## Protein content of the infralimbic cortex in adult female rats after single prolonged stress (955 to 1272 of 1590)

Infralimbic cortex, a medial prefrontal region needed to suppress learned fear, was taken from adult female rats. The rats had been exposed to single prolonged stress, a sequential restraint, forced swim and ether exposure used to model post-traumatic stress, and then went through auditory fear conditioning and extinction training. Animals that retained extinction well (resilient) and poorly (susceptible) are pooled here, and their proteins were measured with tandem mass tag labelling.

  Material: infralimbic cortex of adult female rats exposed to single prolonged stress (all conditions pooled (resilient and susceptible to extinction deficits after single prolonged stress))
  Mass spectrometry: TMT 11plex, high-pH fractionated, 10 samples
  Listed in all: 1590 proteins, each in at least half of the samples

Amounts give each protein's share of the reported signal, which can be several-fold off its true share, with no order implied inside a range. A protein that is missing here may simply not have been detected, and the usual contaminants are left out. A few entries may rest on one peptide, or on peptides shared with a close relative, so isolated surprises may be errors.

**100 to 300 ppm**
Abhd14b (Putative protein-lysine deacylase ABHD14B); Ablim2 (Actin-binding LIM protein 2); Acot2 (Acyl-coenzyme A thioesterase 2, mitochondrial); Acsl1 (Long-chain-fatty-acid--CoA ligase 1); Aifm1 (Apoptosis-inducing factor 1, mitochondrial); Akr7a2 (Aflatoxin B1 aldehyde reductase member 2); Ap1m1 (AP-1 complex subunit mu-1); Arfgef1 (Brefeldin A-inhibited guanine nucleotide-exchange protein 1); Arhgap44 (Rho GTPase-activating protein 44); Arhgef7 (Rho guanine nucleotide exchange factor 7); Arsb (Arylsulfatase B); Ass1 (Argininosuccinate synthase); Atcay (Caytaxin); Atp5if1 (ATPase inhibitor, mitochondrial); Atp5mpl (ATP synthase subunit ATP5MPL, mitochondrial); Blmh (Bleomycin hydrolase); Bzw1 (eIF5-mimic protein 2); Cadm1 (Cell adhesion molecule 1); Cd200 (OX-2 membrane glycoprotein); Cd9 (CD9 antigen); Cds2 (Phosphatidate cytidylyltransferase 2).
Chchd6 (MICOS complex subunit Mic25); Copb1 (Coatomer subunit beta); Copb2 (Coatomer subunit beta'); Cpq (Carboxypeptidase Q); Crip2 (Cysteine-rich protein 2); Dlgap3 (Disks large-associated protein 3); Ehd1 (EH domain-containing protein 1); Eif3b (Eukaryotic translation initiation factor 3 subunit B); Elp2 (Elongator complex protein 2); Enpp6 (Glycerophosphocholine cholinephosphodiesterase ENPP6); Epdr1 (Mammalian ependymin-related protein 1); Exoc2 (Exocyst complex component 2); Exoc8 (Exocyst complex component 8); Fah (Fumarylacetoacetase); Fahd1 (Oxaloacetate tautomerase FAHD1, mitochondrial); Fhit (Bis(5'-adenosyl)-triphosphatase); Gas7 (Growth arrest-specific protein 7); Gk (Glycerol kinase); Grpel1 (GrpE protein homolog 1, mitochondrial); Hdlbp (Vigilin); Hibch (3-hydroxyisobutyryl-CoA hydrolase, mitochondrial).
Hnrnpdl (Heterogeneous nuclear ribonucleoprotein D-like); Hsdl1 (Inactive hydroxysteroid dehydrogenase-like protein 1); Itsn1 (Intersectin-1); Kif21b (Kinesin-like protein KIF21B); Kpna1 (Importin subunit alpha-5); Lta4h (Leukotriene A-4 hydrolase); Lxn (Latexin); Map1s (Microtubule-associated protein 1S); Mcts1 (Malignant T-cell-amplified sequence 1); Mobp (Myelin-associated oligodendrocyte basic protein); Mpc2 (Mitochondrial pyruvate carrier 2); Mpi (Mannose-6-phosphate isomerase); Msn (Moesin); Mt-nd1 (NADH-ubiquinone oxidoreductase chain 1); Myl6 (Myosin light polypeptide 6); Nadk2 (NAD kinase 2, mitochondrial); Ndufa11 (NADH dehydrogenase [ubiquinone] 1 alpha subcomplex subunit 11); Nln (Neurolysin, mitochondrial); Nudt21 (Cleavage and polyadenylation specificity factor subunit 5); Oga (Protein O-GlcNAcase); Olfm1 (Noelin).
Pccb (Propionyl-CoA carboxylase beta chain, mitochondrial); Phactr1 (Phosphatase and actin regulator 1); Pitpnm1 (Membrane-associated phosphatidylinositol transfer protein 1); Plaa (Phospholipase A-2-activating protein); Plxna3 (Plexin-A3); Ppp1cb (Serine/threonine-protein phosphatase PP1-beta catalytic subunit); Ppp2r5b (Serine/threonine-protein phosphatase 2A 56 kDa regulatory subunit beta isoform); Prepl (Prolyl endopeptidase-like); Ptbp2 (Polypyrimidine tract-binding protein 2); Rab35 (Ras-related protein Rab-35); Rab4a (Ras-related protein Rab-4A); Rab8a (Ras-related protein Rab-8A); Rexo2 (Oligoribonuclease, mitochondrial); Rpl13 (Large ribosomal subunit protein eL13); Rpl15 (Large ribosomal subunit protein eL15); Rpl18 (Large ribosomal subunit protein eL18); Rpl19 (Large ribosomal subunit protein eL19); Rpl26 (Large ribosomal subunit protein uL24); Rpl35a (Large ribosomal subunit protein eL33); Rps20 (Small ribosomal subunit protein uS10); Rps6 (Small ribosomal subunit protein eS6).
Rps8 (Small ribosomal subunit protein eS8); Rtcb (RNA-splicing ligase RtcB homolog); Safb (Scaffold attachment factor B1); Sh3glb1 (Endophilin-B1); Sirt5 (NAD-dependent protein deacylase sirtuin-5, mitochondrial); Slc27a1 (Long-chain fatty acid transport protein 1); Slc6a11 (Sodium- and chloride-dependent GABA transporter 3); Snx1 (Sorting nexin-1); Snx27 (Sorting nexin-27); Sorbs2 (Sorbin and SH3 domain-containing protein 2); Sord (Sorbitol dehydrogenase); Srr (Serine racemase); Srsf2 (Serine/arginine-rich splicing factor 2); Ssbp1 (Single-stranded DNA-binding protein, mitochondrial); Strn (Striatin); Synpr (Synaptoporin); Tfam (Transcription factor A, mitochondrial); Tmem33 (Transmembrane protein 33); Tmsb4x (Thymosin beta-4); Tomm40 (Mitochondrial import receptor subunit TOM40 homolog); Tppp3 (Tubulin polymerization-promoting protein family member 3).
Tra2b (Transformer-2 protein homolog beta); Trio (Triple functional domain protein); Tsg101 (Tumor susceptibility gene 101 protein); Vamp7 (Vesicle-associated membrane protein 7); Vps4a (Vacuolar protein sorting-associated protein 4A); Wipf3 (WAS/WASL-interacting protein family member 3).

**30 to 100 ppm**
Abcb8 (Mitochondrial potassium channel ATP-binding subunit); Acadl (Long-chain specific acyl-CoA dehydrogenase, mitochondrial); Adgrl1 (Adhesion G protein-coupled receptor L1); Adrm1 (Proteasomal ubiquitin receptor ADRM1); Agpat4 (1-acyl-sn-glycerol-3-phosphate acyltransferase delta); Aip (AH receptor-interacting protein); Alcam (CD166 antigen); Aldh1b1 (Aldehyde dehydrogenase X, mitochondrial); Arcn1 (Coatomer subunit delta); Arf6 (ADP-ribosylation factor 6); Arfip2 (Arfaptin-2); Asah1 (Acid ceramidase).
Asap1 (Arf-GAP with SH3 domain, ANK repeat and PH domain-containing protein 1); Atp2b3 (Plasma membrane calcium-transporting ATPase 3); Atp5pf (ATP synthase peripheral stalk subunit F6, mitochondrial); Bag6 (Large proline-rich protein BAG6); C1qbp (Complement component 1 Q subcomponent-binding protein, mitochondrial); Camk1 (Calcium/calmodulin-dependent protein kinase type 1); Camk4 (Calcium/calmodulin-dependent protein kinase type IV); Camkk2 (Calcium/calmodulin-dependent protein kinase kinase 2); Capns1 (Calpain small subunit 1); Capza1 (F-actin-capping protein subunit alpha-1); Ccdc146 (Coiled-coil domain-containing protein 146); Cd59 (CD59 glycoprotein).
Cd81 (CD81 antigen); Cdk16 (Cyclin-dependent kinase 16); Cdk18 (Cyclin-dependent kinase 18); Chmp3 (Charged multivesicular body protein 3); Cldn11 (Claudin-11); Clic4 (Chloride intracellular channel protein 4); Cnksr2 (Connector enhancer of kinase suppressor of ras 2); Cnn3 (Calponin-3); Cntn2 (Contactin-2); Cpne1 (Copine-1); Crat (Carnitine O-acetyltransferase); Csad (Cysteine sulfinic acid decarboxylase).
Ctsb (Cathepsin B); Cul5 (Cullin-5); Cyb5r3 (NADH-cytochrome b5 reductase 3); Cyld (Ubiquitin carboxyl-terminal hydrolase CYLD); D2hgdh (D-2-hydroxyglutarate dehydrogenase, mitochondrial); Dcx (Neuronal migration protein doublecortin); Dhtkd1 (2-oxoadipate dehydrogenase complex component E1); Dlg1 (Disks large homolog 1); Dnajc5 (DnaJ homolog subfamily C member 5); Dnal1 (Dynein axonemal light chain 1); Dpp7 (Dipeptidyl peptidase 2); Dynll1 (Dynein light chain 1, cytoplasmic).
Ech1 (Delta(3,5)-Delta(2,4)-dienoyl-CoA isomerase, mitochondrial); Eif3c (Eukaryotic translation initiation factor 3 subunit C); Eif3e (Eukaryotic translation initiation factor 3 subunit E); Eif4a3 (Eukaryotic initiation factor 4A-III); Eipr1 (EARP and GARP complex-interacting protein 1); Elavl1 (ELAV-like protein 1); Elob (Elongin-B); Eloc (Elongin-C); Elp1 (Elongator complex protein 1); Enpp5 (Ectonucleotide pyrophosphatase/phosphodiesterase family member 5); Exoc5 (Exocyst complex component 5); Flot2 (Flotillin-2).
Fth1 (Ferritin heavy chain); Fubp1 (Far upstream element-binding protein 1); Fxyd6 (FXYD domain-containing ion transport regulator 6); Fxyd7 (FXYD domain-containing ion transport regulator 7); Gabrb2 (Gamma-aminobutyric acid receptor subunit beta-2); Gad1 (Glutamate decarboxylase 1); Gatm (Glycine amidinotransferase, mitochondrial); Gdpd1 (Lysophospholipase D GDPD1); Glrx (Glutaredoxin-1); Gnb4 (Guanine nucleotide-binding protein subunit beta-4); Gnl1 (Guanine nucleotide-binding protein-like 1); Gpm6b (Neuronal membrane glycoprotein M6-b).
Gpx1 (Glutathione peroxidase 1); Gpx4 (Phospholipid hydroperoxide glutathione peroxidase); Grm2 (Metabotropic glutamate receptor 2); Grm3 (Metabotropic glutamate receptor 3); Grm5 (Metabotropic glutamate receptor 5); Gsk3b (Glycogen synthase kinase-3 beta); Gss (Glutathione synthetase); Gstz1 (Maleylacetoacetate isomerase); H2az1 (Histone H2A.Z); Hadh (Hydroxyacyl-coenzyme A dehydrogenase, mitochondrial); Hmgcs1 (Hydroxymethylglutaryl-CoA synthase, cytoplasmic); Hnrnph1 (Heterogeneous nuclear ribonucleoprotein H).
Hsdl2 (Hydroxysteroid dehydrogenase-like protein 2); Hspa2 (Heat shock-related 70 kDa protein 2); Iah1 (Isoamyl acetate-hydrolyzing esterase 1 homolog); Ilf3 (Interleukin enhancer-binding factor 3); Itpa (Inosine triphosphate pyrophosphatase); Jup (Junction plakoglobin); Kif1a (Kinesin-like protein KIF1A); Kras (GTPase KRas); Lin7c (Protein lin-7 homolog C); Lrrc57 (Leucine-rich repeat-containing protein 57); Lrrc7 (Leucine-rich repeat-containing protein 7); Man2c1 (Alpha-mannosidase 2C1).
Marcksl1 (MARCKS-related protein); Mccc2 (Methylcrotonoyl-CoA carboxylase beta chain, mitochondrial); Mecp2 (Methyl-CpG-binding protein 2); Mecr (Enoyl-[acyl-carrier-protein] reductase, mitochondrial); Mfn2 (Mitofusin-2); Micu1 (Calcium uptake protein 1, mitochondrial); Mpc1 (Mitochondrial pyruvate carrier 1); Mpp3 (MAGUK p55 subfamily member 3); Mt-co1 (Cytochrome c oxidase subunit 1); Mt-nd2 (NADH-ubiquinone oxidoreductase chain 2); Mt-nd5 (NADH-ubiquinone oxidoreductase chain 5); Mtdh (Protein LYRIC).
Nampt (Nicotinamide phosphoribosyltransferase); Nap1l4 (Nucleosome assembly protein 1-like 4); Ncs1 (Neuronal calcium sensor 1); Ndel1 (Nuclear distribution protein nudE-like 1); Ndufs6 (NADH dehydrogenase [ubiquinone] iron-sulfur protein 6, mitochondrial); Necab1 (N-terminal EF-hand calcium-binding protein 1); Nedd8 (Ubiquitin-like protein NEDD8); Nherf1 (Na(+)/H(+) exchange regulatory cofactor NHE-RF1); Nmt1 (Glycylpeptide N-tetradecanoyltransferase 1); Nos1 (Nitric oxide synthase 1); Nrgn (Neurogranin); Nutf2 (Nuclear transport factor 2).
Pak2 (Serine/threonine-protein kinase PAK 2); Pdcd6 (Programmed cell death protein 6); Pdk1 ([Pyruvate dehydrogenase (acetyl-transferring)] kinase isozyme 1, mitochondrial); Pdpk1 (3-phosphoinositide-dependent protein kinase 1); Pecr (Peroxisomal trans-2-enoyl-CoA reductase); Pex5l (PEX5-related protein); Pfdn2 (Prefoldin subunit 2); Pir (Pirin); Plcd1 (1-phosphatidylinositol 4,5-bisphosphate phosphodiesterase delta-1); Plcl1 (Inactive phospholipase C-like protein 1); Plpp3 (Phospholipid phosphatase 3); Pls3 (Plastin-3).
Pnpla8 (Calcium-independent phospholipase A2-gamma); Ppif (Peptidyl-prolyl cis-trans isomerase F, mitochondrial); Ppp1r12a (Protein phosphatase 1 regulatory subunit 12A); Ppp2ca (Serine/threonine-protein phosphatase 2A catalytic subunit alpha isoform); Ppp3r1 (Calcineurin subunit B type 1); Prelp (Prolargin); Prmt1 (Protein arginine N-methyltransferase 1); Prpsap1 (Phosphoribosyl pyrophosphate synthase-associated protein 1); Prune1 (Exopolyphosphatase PRUNE1); Psme1 (Proteasome activator complex subunit 1); Ptn (Pleiotrophin); Ptpra (Receptor-type tyrosine-protein phosphatase alpha).
Ptprn2 (Receptor-type tyrosine-protein phosphatase N2); Pvalb (Parvalbumin alpha); Q5U2Q3 (Ester hydrolase C11orf54 homolog); Rab21 (Ras-related protein Rab-21); Rab4b (Ras-related protein Rab-4B); Rasgrf1 (Ras-specific guanine nucleotide-releasing factor 1); Rgs14 (Regulator of G-protein signaling 14); Rgs7bp (Regulator of G-protein signaling 7-binding protein); Rhot2 (Mitochondrial Rho GTPase 2); Rimbp2 (RIMS-binding protein 2); Rims1 (Regulating synaptic membrane exocytosis protein 1); Rnh1 (Ribonuclease inhibitor).
Rpl13a (Large ribosomal subunit protein uL13); Rpl18a (Large ribosomal subunit protein eL20); Rpl21 (Large ribosomal subunit protein eL21); Rpl31 (Large ribosomal subunit protein eL31); Rpl32 (Large ribosomal subunit protein eL32); Rpl35 (Large ribosomal subunit protein uL29); Rps12 (Small ribosomal subunit protein eS12); Rps17 (Small ribosomal subunit protein eS17); Rps24 (Small ribosomal subunit protein eS24); RragB (Ras-related GTP-binding protein B); Rras (Ras-related protein R-Ras); Rusf1 (RUS family member 1).
Sae1 (SUMO-activating enzyme subunit 1); Scarb2 (Lysosome membrane protein 2); Scn2b (Sodium channel regulatory subunit beta-2); Scpep1 (Retinoid-inducible serine carboxypeptidase); Sdcbp (Syntenin-1); Sec22b (Vesicle-trafficking protein SEC22b); Sec61a1 (Protein transport protein Sec61 subunit alpha isoform 1); Sh3gl3 (Endophilin-A3); Shank1 (SH3 and multiple ankyrin repeat domains protein 1); Shank2 (SH3 and multiple ankyrin repeat domains protein 2); Slc25a20 (Mitochondrial carnitine/acylcarnitine carrier protein); Slc2a1 (Solute carrier family 2, facilitated glucose transporter member 1).
Slc38a3 (Sodium-coupled neutral amino acid transporter 3); Slc6a7 (Sodium-dependent proline transporter); Snrpb (Small nuclear ribonucleoprotein-associated protein B); Snx5 (Sorting nexin-5); Spag1 (Sperm-associated antigen 1); Sparcl1 (SPARC-like protein 1); Srp54 (Signal recognition particle subunit SRP54); Stk39 (STE20/SPS1-related proline-alanine-rich protein kinase); Strn3 (Striatin-3); Stx7 (Syntaxin-7); Sugt1 (Protein SGT1 homolog); Syn3 (Synapsin-3).
Tecr (Very-long-chain enoyl-CoA reductase); Timm9 (Mitochondrial import inner membrane translocase subunit Tim9); Tmx2 (Thioredoxin-related transmembrane protein 2); Tpm2 (Tropomyosin beta chain); Trappc3 (Trafficking protein particle complex subunit 3); Ube2d3 (Ubiquitin-conjugating enzyme E2 D3); Ube4a (Ubiquitin conjugation factor E4 A); Uchl3 (Ubiquitin carboxyl-terminal hydrolase isozyme L3); Ufd1 (Ubiquitin recognition factor in ER-associated degradation protein 1); Uggt1 (UDP-glucose:glycoprotein glucosyltransferase 1); Uso1 (General vesicular transport factor p115); Usp7 (Ubiquitin carboxyl-terminal hydrolase 7).
Vcpip1 (Deubiquitinating protein VCPIP1); Vps29 (Vacuolar protein sorting-associated protein 29); Vps33a (Vacuolar protein sorting-associated protein 33A).